**Large ribosomal subunit protein uL18 (rplR) in Vibrio cholerae [Q9KP00]**

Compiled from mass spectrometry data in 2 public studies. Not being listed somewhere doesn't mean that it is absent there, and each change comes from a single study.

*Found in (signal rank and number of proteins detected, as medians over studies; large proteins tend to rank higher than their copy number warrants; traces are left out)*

  cultured cells [no. 35 of 2200 (1 study)]

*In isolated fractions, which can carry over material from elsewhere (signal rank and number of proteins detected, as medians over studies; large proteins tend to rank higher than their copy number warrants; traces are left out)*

  cultured cells, membranes [no. 470 of 1700 (1 study)]

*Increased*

  Vibrio cholerae cells | luxO and hapR double knockout vs luxO knockout | 1.6× (n=4)

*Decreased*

  Vibrio cholerae cells | rpoN knockout vs wild type | 1.7× (n=4)
  Vibrio cholerae cells | luxO knockout vs wild type | 1.6× (n=4)